Caenorhabditis elegans adh-1 Alcohol dehydrogenase 1

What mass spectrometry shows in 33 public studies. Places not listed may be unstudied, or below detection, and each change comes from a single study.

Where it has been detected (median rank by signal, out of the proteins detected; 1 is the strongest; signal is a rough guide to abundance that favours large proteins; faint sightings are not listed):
whole worm; no. 19 of 1400 (1 study)
dauer larva; no. 44 of 3100 (1 study)
larva; no. 55 of 3300 (1 study)
whole body (Caenorhabditis elegans with Salmonella enterica); no. 32 of 320 (1 study)
L4 larva; no. 280 of 3800 (2 studies, 100 to 450)
whole animal; no. 370 of 4300 (5 studies, 53 to 960)
young adult; no. 460 of 4900 (3 studies, 53 to 1400)
whole body; no. 380 of 3300 (10 studies, middle half 97 to 830)
whole organism; no. 460 of 3800 (7 studies, 57 to 1500)
adult worm; no. 930 of 1900 (1 study)
gravid adult; no. 1300 of 3400 (1 study)
gonad; no. 1400 of 2500 (1 study)

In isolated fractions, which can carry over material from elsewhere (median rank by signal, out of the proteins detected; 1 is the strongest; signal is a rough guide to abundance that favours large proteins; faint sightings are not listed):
whole-animal lysate, soluble fraction; no. 5 of 4000 (1 study)
whole-animal lysate, insoluble fraction; no. 15 of 2700 (1 study)
whole animal, insoluble fraction; no. 230 of 3900 (1 study)
whole animal, polysomes; no. 430 of 2900 (1 study)
L4 larva, mitochondria; no. 1600 of 5900 (1 study)

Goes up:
single whole adult Caenorhabditis elegans worms; adult day 10 vs adult day 1: 5× (n=10)
single whole adult Caenorhabditis elegans worms; adult day 5 vs adult day 1: 3.9× (n=11)
insoluble fraction of lysate from non-synchronized hsp-17 deletion Caenorhabditis elegans heated at 37 °C; added Sip1 vs no added chaperone: 2.6× (n=4)
whole adult Caenorhabditis elegans worms fed E. coli HT115; tif-1A RNAi vs control RNAi at adult day 12: 2× (n=5)
whole adult Caenorhabditis elegans worms fed E. coli HT115; ncl-1 RNAi vs control RNAi at adult day 2: 3.6× (n=5)
whole adult Caenorhabditis elegans worms fed E. coli HT115; ncl-1 RNAi vs control RNAi at adult day 6: 3.3× (n=5)
whole adult Caenorhabditis elegans worms fed E. coli HT115; adult day 12 vs adult day 2, both control RNAi: 3.7× (n=5)
whole 4-day-old adult Caenorhabditis elegans EG1285 unc-47p::GFP GABAergic reporter worms; 200 µg/mL silica nanoparticles vs water mock control: 1.8× (n=6)
whole wild-type Caenorhabditis elegans worms grown on E. coli; metformin (100 mM) vs untreated, in wild-type worms: 7.7× (n=3)
1-day-old adult Caenorhabditis elegans sek-1 mutant worms; cisplatin (300 ug/ml, 6 h) vs untreated, in sek-1 mutants: 1.4× (n=4)

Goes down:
insoluble protein aggregates from Caenorhabditis elegans; day 6 vs day 0, wild type: 1.5× (n=3)
whole adult C. elegans worms; day 15 vs day 1 of adulthood, wild type: 3.9× (n=4)
whole adult Caenorhabditis elegans wild-type N2 worms; Pseudomonas aeruginosa PA14 infection vs E. coli OP50 in wild-type worms: 4.9× (n=5)
whole adult Caenorhabditis elegans npr-8 mutant worms; Pseudomonas aeruginosa PA14 infection vs E. coli OP50 in npr-8 mutant worms: 3.7× (n=5)
young adult Caenorhabditis elegans worms; vhl-1(ok161) mutant vs wild type: 3.5× (n=3)
whole day-5 adult Caenorhabditis elegans (smg-1 background strain PD8120) grown at 25°C; D76N β2-microglobulin expression vs control strain: 3.2× (n=3)

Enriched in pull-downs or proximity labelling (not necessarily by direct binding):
anti-RFP pull-downs from gravid adult Caenorhabditis elegans; mCherry::DRSH-1 pull-down vs wild-type control pull-down: 20× (n=4)